Title: Gephyrin pull-down with DARPin-hFc 27G2 versus control DARPin from mouse cortex and hippocampus

DARPins are small engineered ankyrin-repeat binding proteins selected in vitro. Clone 27G2, fused to a human Fc, binds gephyrin, including its isolated G and C domains and the C3 splice isoform found outside neurons. It was used to capture gephyrin complexes from cortex and hippocampus lysates of adult C57BL/6J mice. The non-binding DARPin E3_5-Fc served as control, and the captured proteins were identified by label-free mass spectrometry.

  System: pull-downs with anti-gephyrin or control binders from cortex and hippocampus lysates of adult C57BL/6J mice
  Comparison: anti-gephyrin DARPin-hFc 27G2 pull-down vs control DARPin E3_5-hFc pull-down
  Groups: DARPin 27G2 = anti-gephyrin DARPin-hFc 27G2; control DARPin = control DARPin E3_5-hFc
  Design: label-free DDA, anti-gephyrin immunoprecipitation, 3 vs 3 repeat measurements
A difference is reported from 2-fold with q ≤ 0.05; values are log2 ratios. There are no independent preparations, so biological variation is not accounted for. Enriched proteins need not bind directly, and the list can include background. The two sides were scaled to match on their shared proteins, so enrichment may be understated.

Of 209 proteins compared, 96 were enriched.

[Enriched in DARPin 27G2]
gene name,protein id,log2 ratio,replicates agreeing
Rps4x,P62702,+6.3,3/3
Slc25a5,P51881,+6.2,3/3
Camk2b,P28652,+5.2,3/3
Rps18,P62270,+3.9,3/3
Camk2a,P11798,+3.8,3/3
Map2,P20357,+3.3,3/3
Srcin1,Q9QWI6,+3.3,3/3
Ina,P46660,+3.2,3/3
Hnrnph1,O35737,+2.7,3/3
Ddx5,Q61656,+2.6,3/3
Tubb2a,Q7TMM9,+2.4,3/3
Ap2a1,P17426,+2.3,3/3
Myo5a,Q99104,+2.3,3/3
Rps13,P62301,+2.1,3/3
Hspa8,P63017,+2.1,3/3
Map6,Q7TSJ2,+2.0,3/3
Rbmxl1,Q91VM5,+1.9,3/3
Tubb4b,P68372,+1.8,3/3
Nefm,P08553,+1.8,3/3
Nefl,P08551,+1.7,3/3
Ppp3ca,P63328,+1.7,3/3
Tubb4a,Q9D6F9,+1.7,3/3
Cnp,P16330,+1.6,3/3
Khdrbs1,Q60749,+1.4,3/3
Eef1a1,P10126,+1.4,3/3
Dpysl2,O08553,+1.3,3/3
Actb,P60710,+1.3,3/3
Ywhaz,P63101,+1.1,3/3
Tpi1,P17751,+1.1,3/3
Ank2,Q8C8R3,+1.0,3/3

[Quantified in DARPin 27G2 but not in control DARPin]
symbol,accession,replicates detected
Ccar2,Q8VDP4,3/3
Iqsec3,Q3TES0,3/3
Rbm14,Q8C2Q3,3/3
Enah,Q03173,3/3
Arhgap32,Q811P8,3/3
Trim2,Q9ESN6,3/3
Arhgef2,Q60875,3/3
Q922C1,Q922C1,3/3
Khsrp,Q3U0V1,3/3
Gphn,Q8BUV3,3/3
Atad3a,Q925I1,3/3
Cbln4,Q8BME9,3/3
Arhgef9,Q3UTH8,3/3
Glrb,P48168,3/3
Hspa5,P20029,3/3
Iqsec1,Q8R0S2,3/3
Dynll2,Q9D0M5,3/3
Glra2,Q7TNC8,3/3
Pfn2,Q9JJV2,3/3
Cep131,Q62036,3/3
Insyn2a,Q3USH1,3/3
Masp1,P98064,3/3
Tubb5,P99024,3/3
Tubb3,Q9ERD7,3/3
Syngap1,F6SEU4,3/3
Glul,P15105,3/3
Hsph1,Q61699,3/3
Eml2,Q7TNG5,3/3
Acta1/Actc1/Actg2/…,P68134,3/3
Ctnna2,Q61301,3/3
Iqsec2,Q5DU25,3/3
Gabra1,P62812,3/3
Pura,P42669,3/3
Magi3,Q9EQJ9,3/3
Pkp4,Q68FH0,3/3
Tanc2,A2A690,3/3
Pclo,Q9QYX7,3/3
Sirt2,Q8VDQ8,3/3
Nlgn2,Q69ZK9,3/3
Ctnnb1,Q02248,3/3
Gabrb3,P63080,3/3
Prdx5,P99029,3/3
Poldip3,Q8BG81,3/3
Bsn,O88737,3/3
Insyn1,Q8CD60,3/3
Polrmt,Q8BKF1,3/3
Nrgn,P60761,3/3
Dclk2,Q6PGN3,3/3
Bcas1,Q80YN3,3/3
Cdh2,P15116,3/3
Hnrnph2,P70333,3/3
Rps3,P62908,3/3
Skt,A2AQ25,3/3
Pcbp1,P60335,3/3
Atp6v1d,P57746,3/3
Mapt,P10637,3/3
Epb41l3,Q9WV92,3/3
Ywhah,P68510,3/3
Trim9,Q8C7M3,3/3
Ddx3x/D1Pas1/Ddx3y,Q62167,3/3
Pfkp,Q9WUA3,3/3
Glra3,Q91XP5,3/3
Rps2,P25444,3/3
Camk2d,Q6PHZ2,3/3
Map7,O88735,3/3
Ajm1,A2AJA9,3/3

Gephyrin, collybistin (Arhgef9), IQSEC3 and Mena (Enah) were detected only in this pull-down and not in the control, and so were neuronal signalling proteins such as neurogranin, cerebellin-4 and CaMKII delta. CaMKII alpha and beta, MAP2 and neurofilament proteins are also enriched. Ribosomal proteins, the mitochondrial ADP/ATP translocase and RNA-binding proteins are prominent among the enriched rows and may be indirect or nonspecific co-purifiers.